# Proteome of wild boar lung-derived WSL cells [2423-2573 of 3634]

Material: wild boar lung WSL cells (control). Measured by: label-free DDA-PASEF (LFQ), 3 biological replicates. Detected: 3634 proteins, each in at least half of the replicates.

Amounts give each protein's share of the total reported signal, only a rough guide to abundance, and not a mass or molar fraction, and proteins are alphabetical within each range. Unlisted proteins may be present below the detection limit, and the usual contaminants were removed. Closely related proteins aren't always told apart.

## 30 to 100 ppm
- ACY1 (Aminoacylase-1)
- BPNT2 (Golgi-resident adenosine 3',5'-bisphosphate 3'-phosphatase)
- ENSSSCP00000000193 (ENSSSCG00000000185 protein kinase AMP-activated non-catalytic subunit gamma 1 - VGNC Symbol VGNC:103314)
- ENSSSCP00000000283 (ENSSSCG00000000268 aladin WD repeat nucleoporin - VGNC Symbol VGNC:84936)
- ENSSSCP00000001314 (ENSSSCG00000001235 tripartite motif containing 15 - VGNC Symbol VGNC:94395)
- ENSSSCP00000002492 (ENSSSCG00000002295 vesicle transport through interaction with t-SNAREs 1B - VGNC Symbol VGNC:94880)
- ENSSSCP00000002556 (ENSSSCG00000002357 aldehyde dehydrogenase 6 family member A1 - VGNC Symbol VGNC:85242)
- ENSSSCP00000003258 (ENSSSCG00000028794 branched chain keto acid dehydrogenase E1 subunit alpha - NCBI gene (formerly Entrezgene) 100142666)
- ENSSSCP00000003436 (ENSSSCG00000003169 PIH1 domain containing 1 - VGNC Symbol VGNC:91433)
- ENSSSCP00000003452 (ENSSSCG00000003183 RAS related - VGNC Symbol VGNC:92458)
- ENSSSCP00000003969 (ENSSSCG00000003664 peptidylprolyl isomerase E - VGNC Symbol VGNC:98537)
- ENSSSCP00000004376 (ENSSSCG00000004050 WT1 associated protein - VGNC Symbol VGNC:94984)
- ENSSSCP00000005508 (ENSSSCG00000005124 intraflagellar transport 74 - VGNC Symbol VGNC:89050)
- ENSSSCP00000006094 (ENSSSCG00000005688 prostaglandin E synthase - VGNC Symbol VGNC:91950)
- ENSSSCP00000006782 (ENSSSCG00000006363 ubiquitin-fold modifier conjugating enzyme 1 - VGNC Symbol VGNC:98892)
- ENSSSCP00000007196 (ENSSSCG00000006746 VANGL planar cell polarity protein 1 - VGNC Symbol VGNC:94797)
- ENSSSCP00000007758 (ENSSSCG00000007286 acyl-CoA synthetase short chain family member 2 - VGNC Symbol VGNC:95665)
- ENSSSCP00000007956 (ENSSSCG00000007469 protein tyrosine phosphatase non-receptor type 1 - VGNC Symbol VGNC:96519)
- ENSSSCP00000008291 (ENSSSCG00000007763 branched chain keto acid dehydrogenase kinase - VGNC Symbol VGNC:85778)
- ENSSSCP00000008681 (ENSSSCG00000008130 cytosolic iron-sulfur assembly component 1 - VGNC Symbol VGNC:86690)
- ENSSSCP00000008980 (ENSSSCG00000008414 endoplasmic reticulum lectin 1 - VGNC Symbol VGNC:87775)
- ENSSSCP00000009060 (ENSSSCG00000008494 NADH:ubiquinone oxidoreductase complex assembly factor 7 - VGNC Symbol VGNC:90643)
- ENSSSCP00000009705 (ENSSSCG00000009096 exosome component 9 - VGNC Symbol VGNC:87845)
- ENSSSCP00000011241 (ENSSSCG00000010550 CWF19 like cell cycle control factor 1 - VGNC Symbol VGNC:96725)
- ENSSSCP00000011342 (ENSSSCG00000010645 NHL repeat containing 2 - VGNC Symbol VGNC:90737)
- ENSSSCP00000011447 (ENSSSCG00000010737 abraxas 2 BRISC complex subunit - VGNC Symbol VGNC:84991)
- ENSSSCP00000011512 (ENSSSCG00000010799 component of oligomeric golgi complex 7 - VGNC Symbol VGNC:86859)
- ENSSSCP00000011723 (ENSSSCG00000010990 nucleolar protein 6 - VGNC Symbol VGNC:95926)
- ENSSSCP00000012217 (ENSSSCG00000011465 phosphodiesterase 12 - HGNC:25386)
- ENSSSCP00000012512 (ENSSSCG00000011741 golgi integral membrane protein 4 - VGNC Symbol VGNC:88555)
- ENSSSCP00000012906 (ENSSSCG00000012123 RAB9A member RAS onco family - VGNC Symbol VGNC:98277)
- ENSSSCP00000013289 (ENSSSCG00000012494 translocase of inner mitochondrial membrane 8A - VGNC Symbol VGNC:93992)
- ENSSSCP00000013564 (ENSSSCG00000012757 of 1 Hsap:centrin 2 - HGNC:1867)
- ENSSSCP00000014606 (ENSSSCG00000013737 ribonuclease H2 subunit A - VGNC Symbol VGNC:92338)
- ENSSSCP00000014807 (ENSSSCG00000049430 armadillo repeat containing 6 - NCBI gene (formerly Entrezgene) 100512037)
- ENSSSCP00000014932 (ENSSSCG00000014043 RAB24 member RAS onco family - VGNC Symbol VGNC:98246)
- ENSSSCP00000015104 (ENSSSCG00000014199 WD repeat domain 36 - VGNC Symbol VGNC:94917)
- ENSSSCP00000015281 (ENSSSCG00000014364 eukaryotic translation initiation factor 4E binding protein 3 - NCBI gene (formerly Entrezgene) 100529254)
- ENSSSCP00000016755 (ENSSSCG00000015808 ADAM metallopeptidase domain 9 - VGNC Symbol VGNC:95969)
- ENSSSCP00000017350 (ENSSSCG00000016376 protein phosphatase 1 regulatory subunit 7 - NCBI gene (formerly Entrezgene) 100511842)
- ENSSSCP00000017375 (ENSSSCG00000016399 signal transducing adaptor molecule 2 - VGNC Symbol VGNC:95521)
- ENSSSCP00000018572 (ENSSSCG00000017524 CDK5 regulatory subunit associated protein 3 - VGNC Symbol VGNC:86505)
- ENSSSCP00000018929 (ENSSSCG00000017870 nuclear cap binding subunit 3 - VGNC Symbol VGNC:90605)
- ENSSSCP00000019684 (ENSSSCG00000036610 armadillo repeat containing 8 - VGNC Symbol VGNC:85531)
- ENSSSCP00000019978 (ENSSSCG00000034302 solute carrier family 12 member 7 - VGNC Symbol VGNC:92926)
- ENSSSCP00000022150 (ENSSSCG00000024648 pre-mRNA processing factor 4 - VGNC Symbol VGNC:91843)
- ENSSSCP00000022216 (ENSSSCG00000004705 microtubule associated protein 1A - VGNC Symbol VGNC:89978)
- ENSSSCP00000022476 (ENSSSCG00000029161 acireductone dioxygenase 1 - VGNC Symbol VGNC:85139)
- ENSSSCP00000022983 (ENSSSCG00000023743 claudin 6 - VGNC Symbol VGNC:86739)
- ENSSSCP00000023005 (ENSSSCG00000017274 phosphatidylinositol transfer protein cytoplasmic 1 - NCBI gene (formerly Entrezgene) 100233199)
- ENSSSCP00000023238 (ENSSSCG00000022955 RNA polymerase II subunit B - VGNC Symbol VGNC:91647)
- ENSSSCP00000023383 (ENSSSCG00000026752 bystin like - NCBI gene (formerly Entrezgene) 100156292)
- ENSSSCP00000023921 (ENSSSCG00000026025 3-hydroxy-3-methylglutaryl-CoA lyase - VGNC Symbol VGNC:88904)
- ENSSSCP00000025220 (ENSSSCG00000027472 grancalcin - VGNC Symbol VGNC:95726)
- ENSSSCP00000025556 (ENSSSCG00000020984 latexin - VGNC Symbol VGNC:89899)
- ENSSSCP00000025596 (ENSSSCG00000024667 mitochondrial calcium uptake 2 - VGNC Symbol VGNC:90212)
- ENSSSCP00000026091 (ENSSSCG00000010589 sideroflexin 2 - VGNC Symbol VGNC:92784)
- ENSSSCP00000026458 (ENSSSCG00000023177 ribosomal RNA processing 9 U3 small nucleolar RNA binding protein - VGNC Symbol VGNC:92468)
- ENSSSCP00000027336 (ENSSSCG00000024222 mutL homolog 1 - VGNC Symbol VGNC:90252)
- ENSSSCP00000027867 (ENSSSCG00000027051 ER membrane protein complex subunit 7 - VGNC Symbol VGNC:87672)
- ENSSSCP00000029660 (ENSSSCG00000015116 melanoma cell adhesion molecule - HGNC:6934)
- ENSSSCP00000030315 (ENSSSCG00000012104 descr. not available)
- ENSSSCP00000030396 (ENSSSCG00000017614 tripartite motif containing 25 - VGNC Symbol VGNC:94401)
- ENSSSCP00000030702 (ENSSSCG00000007524 ATP synthase F1 subunit epsilon - NCBI gene (formerly Entrezgene) 100134963)
- ENSSSCP00000031742 (ENSSSCG00000010680 DENN domain containing 10 - HGNC:31793)
- ENSSSCP00000032187 (ENSSSCG00000035973 LSM6 homolog U6 small nuclear RNA and mRNA degradation associated - VGNC Symbol VGNC:89875)
- ENSSSCP00000032946 (ENSSSCG00000014057 Fas associated factor family member 2 - VGNC Symbol VGNC:87880)
- ENSSSCP00000033330 (ENSSSCG00000010357 WAPL cohesin release factor - VGNC Symbol VGNC:94890)
- ENSSSCP00000033352 (ENSSSCG00000006994 pericentriolar material 1 - VGNC Symbol VGNC:96470)
- ENSSSCP00000033677 (ENSSSCG00000033706 nucleoporin 88 - VGNC Symbol VGNC:90986)
- ENSSSCP00000034417 (ENSSSCG00000032957 protein tyrosine phosphatase non-receptor type 23 - VGNC Symbol VGNC:91979)
- ENSSSCP00000034418 (ENSSSCG00000035038 cingulin like 1 - VGNC Symbol VGNC:86616)
- ENSSSCP00000034554 (ENSSSCG00000032996 solute carrier family 7 member 5 - HGNC:11063)
- ENSSSCP00000035120 (ENSSSCG00000033720 of 1 Hsap:inverted formin 2 - HGNC:23791)
- ENSSSCP00000035457 (ENSSSCG00000030396 SET domain containing 7 histone lysine methyltransferase - VGNC Symbol VGNC:92762)
- ENSSSCP00000035486 (ENSSSCG00000022126 epidermal growth factor receptor - VGNC Symbol VGNC:87587)
- ENSSSCP00000035743 (ENSSSCG00000034040 transmembrane protein 11 - VGNC Symbol VGNC:94067)
- ENSSSCP00000036654 (ENSSSCG00000017219 HID1 domain containing - VGNC Symbol VGNC:88879)
- ENSSSCP00000037240 (ENSSSCG00000040186 chromosome 5 C12orf57 homolog - VGNC Symbol VGNC:86045)
- ENSSSCP00000037560 (ENSSSCG00000005777 thioredoxin like 4A - VGNC Symbol VGNC:94612)
- ENSSSCP00000038766 (ENSSSCG00000035120 alkB homolog 5 RNA demethylase - VGNC Symbol VGNC:85260)
- ENSSSCP00000040479 (ENSSSCG00000000804 anoctamin 6 - VGNC Symbol VGNC:85359)
- ENSSSCP00000040531 (ENSSSCG00000007791 CD2 cytoplasmic tail binding protein 2 - VGNC Symbol VGNC:86407)
- ENSSSCP00000040882 (ENSSSCG00000040003 UDP-N-acetylglucosamine pyrophosphorylase 1 like 1 - VGNC Symbol VGNC:94627)
- ENSSSCP00000042039 (ENSSSCG00000030186 kinesin family member 2A - VGNC Symbol VGNC:89467)
- ENSSSCP00000042503 (ENSSSCG00000037274 prothymosin alpha - NCBI gene (formerly Entrezgene) 100294684)
- ENSSSCP00000042683 (ENSSSCG00000008990 descr. not available)
- ENSSSCP00000043960 (ENSSSCG00000036988 proteasome assembly chaperone 4 - HGNC:21108)
- ENSSSCP00000044086 (ENSSSCG00000034395 cAMP responsive element binding protein 1 - VGNC Symbol VGNC:96004)
- ENSSSCP00000044114 (ENSSSCG00000040383 microfibril associated protein 1 - VGNC Symbol VGNC:90172)
- ENSSSCP00000044260 (ENSSSCG00000015814 of 1 Hsap:transforming acidic coiled-coil containing protein 1 - HGNC:11522)
- ENSSSCP00000045740 (ENSSSCG00000040457 epsin 2 - VGNC Symbol VGNC:97982)
- ENSSSCP00000046297 (ENSSSCG00000000939 acyl-CoA synthetase short chain family member 3 - VGNC Symbol VGNC:85037)
- ENSSSCP00000046537 (ENSSSCG00000035956 hyaluronan binding protein 4 - VGNC Symbol VGNC:95828)
- ENSSSCP00000046996 (ENSSSCG00000001372 G protein nucleolar 1 (putative) - NCBI gene (formerly Entrezgene) 100151741)
- ENSSSCP00000047156 (ENSSSCG00000034216 opioid growth factor receptor - VGNC Symbol VGNC:95658)
- ENSSSCP00000048496 (ENSSSCG00000039249 of 2 Hsap:protein phosphatase 1 regulatory inhibitor subunit 2 - HGNC:9288)
- ENSSSCP00000048763 (ENSSSCG00000007939 ankyrin repeat and sterile alpha motif domain containing 3 - VGNC Symbol VGNC:85349)
- ENSSSCP00000049123 (ENSSSCG00000000217 Rac GTPase activating protein 1 - VGNC Symbol VGNC:92050)
- ENSSSCP00000049368 (ENSSSCG00000037216 protein phosphatase 4 regulatory subunit 2 - VGNC Symbol VGNC:91756)
- ENSSSCP00000049447 (ENSSSCG00000034632 pyridoxal phosphatase - VGNC Symbol VGNC:91293)
- ENSSSCP00000050319 (ENSSSCG00000038135 of 1 Hsap:SH2 domain containing 4A - HGNC:26102)
- ENSSSCP00000051950 (ENSSSCG00000009705 polypeptide N-acetylgalactosaminyltransferase 7 - HGNC:4129)
- ENSSSCP00000053028 (ENSSSCG00000033744 of 2 Hsap:bolA family member 2B - HGNC:32479)
- ENSSSCP00000053331 (ENSSSCG00000013857 epidermal growth factor receptor pathway substrate 15 like 1 - VGNC Symbol VGNC:87748)
- ENSSSCP00000054528 (ENSSSCG00000026465 BRISC and BRCA1 A complex member 2 - VGNC Symbol VGNC:85739)
- ENSSSCP00000054555 (ENSSSCG00000006193 translocation associated membrane protein 1 - VGNC Symbol VGNC:98878)
- ENSSSCP00000054814 (ENSSSCG00000010904 NIMA related kinase 7 - VGNC Symbol VGNC:98152)
- ENSSSCP00000055813 (ENSSSCG00000011068 descr. not available)
- ENSSSCP00000057555 (ENSSSCG00000003872 epidermal growth factor receptor pathway substrate 15 - VGNC Symbol VGNC:87747)
- ENSSSCP00000057732 (ENSSSCG00000030119 pre-mRNA processing factor 3 - VGNC Symbol VGNC:91840)
- ENSSSCP00000058016 (ENSSSCG00000011369 WD repeat domain 6 - VGNC Symbol VGNC:94931)
- ENSSSCP00000058130 (ENSSSCG00000006809 RNA binding motif protein 15 - VGNC Symbol VGNC:92148)
- ENSSSCP00000058537 (ENSSSCG00000033983 ribosomal RNA processing 7 homolog A - HGNC:24286)
- ENSSSCP00000059029 (ENSSSCG00000031942 YES proto-onco 1 Src family tyrosine kinase - VGNC Symbol VGNC:95024)
- ENSSSCP00000059193 (ENSSSCG00000004620 cAMP regulated phosphoprotein 19 - NCBI gene (formerly Entrezgene) 397362)
- ENSSSCP00000059536 (ENSSSCG00000036828 sorting nexin 4 - VGNC Symbol VGNC:93322)
- ENSSSCP00000059773 (ENSSSCG00000013655 intercellular adhesion molecule 1 - VGNC Symbol VGNC:89019)
- ENSSSCP00000060064 (ENSSSCG00000014915 embryonic ectoderm development - VGNC Symbol VGNC:87552)
- ENSSSCP00000060805 (ENSSSCG00000005282 vacuolar protein sorting 13 homolog A - VGNC Symbol VGNC:94838)
- ENSSSCP00000060933 (ENSSSCG00000008057 amidohydrolase domain containing 2 - VGNC Symbol VGNC:98864)
- ENSSSCP00000061693 (ENSSSCG00000012435 magnesium transporter 1 - VGNC Symbol VGNC:89957)
- ENSSSCP00000062438 (ENSSSCG00000005170 DENN domain containing 4C - VGNC Symbol VGNC:87253)
- ENSSSCP00000063047 (ENSSSCG00000037355 ring finger protein 115 - VGNC Symbol VGNC:92348)
- ENSSSCP00000063384 (ENSSSCG00000037264 RAB31 member RAS onco family - VGNC Symbol VGNC:98255)
- ENSSSCP00000063719 (ENSSSCG00000003577 WASP family member 2 - VGNC Symbol VGNC:94893)
- ENSSSCP00000064589 (ENSSSCG00000013435 methyl-CpG binding domain protein 3 - VGNC Symbol VGNC:90049)
- ENSSSCP00000065901 (ENSSSCG00000000059 X-ray repair cross complementing 6 - VGNC Symbol VGNC:95011)
- ENSSSCP00000066374 (ENSSSCG00000025107 mitochondrial matrix import factor 23 - HGNC:31136)
- ENSSSCP00000066611 (ENSSSCG00000031741 of 1 Hsap:ribonucleotide reductase regulatory subunit M2 - HGNC:10452)
- ENSSSCP00000066683 (ENSSSCG00000003922 uroporphyrinogen decarboxylase - VGNC Symbol VGNC:94734)
- ENSSSCP00000066904 (ENSSSCG00000004253 golgi associated PDZ and coiled-coil motif containing - VGNC Symbol VGNC:98024)
- ENSSSCP00000067604 (ENSSSCG00000000469 LEM domain containing 3 - VGNC Symbol VGNC:89679)
- ENSSSCP00000067870 (ENSSSCG00000009931 mevalonate kinase - VGNC Symbol VGNC:90490)
- ENSSSCP00000068548 (ENSSSCG00000008183 of 2 Hsap:mitochondrial ribosomal protein L30 - HGNC:14036)
- ENSSSCP00000068855 (ENSSSCG00000009140 caspase 6 - VGNC Symbol VGNC:86202)
- ENSSSCP00000069497 (ENSSSCG00000009545 collagen type IV alpha 2 chain - VGNC Symbol VGNC:86875)
- ENSSSCP00000069868 (ENSSSCG00000004412 microtubule associated monooxygenase calponin and LIM domain containing 1 - VGNC Symbol VGNC:90207)
- ENSSSCP00000070425 (ENSSSCG00000037556 component of oligomeric golgi complex 5 - VGNC Symbol VGNC:86857)
- ENSSSCP00000070575 (ENSSSCG00000027378 SH3 and PX domains 2B - VGNC Symbol VGNC:92830)
- ENSSSCP00000070770 (ENSSSCG00000014292 heat shock protein family A (Hsp70) member 4 - HGNC:5237)
- ENSSSCP00000071027 (ENSSSCG00000027127 mitogen-activated protein kinase kinase 2 - VGNC Symbol VGNC:100166)
- ENSSSCP00000071323 (ENSSSCG00000017735 ras homolog family member T1 - VGNC Symbol VGNC:92293)
- ENSSSCP00000071339 (ENSSSCG00000038907 DnaJ heat shock protein family (Hsp40) member C8 - VGNC Symbol VGNC:96626)
- ENSSSCP00000072103 (ENSSSCG00000039424 MAPK regulated corepressor interacting protein 1 - VGNC Symbol VGNC:99013)
- ENSSSCP00000072113 (ENSSSCG00000003216 DNA polymerase delta 1 catalytic subunit - VGNC Symbol VGNC:91627)
- ENSSSCP00000072228 (ENSSSCG00000010543 ATP binding cassette subfamily C member 2 - VGNC Symbol VGNC:84956)
- ENSSSCP00000072999 (ENSSSCG00000001556 mitogen-activated protein kinase 14 - VGNC Symbol VGNC:90000)
- ENSSSCP00000073038 (ENSSSCG00000045808 of 1 Hsap:ER membrane protein complex subunit 8 - HGNC:7864)
- ENSSSCP00000073219 (ENSSSCG00000015034 succinate dehydrogenase complex subunit D - NCBI gene (formerly Entrezgene) 100048954)
- IKBKG (NF-kappa-B essential modulator)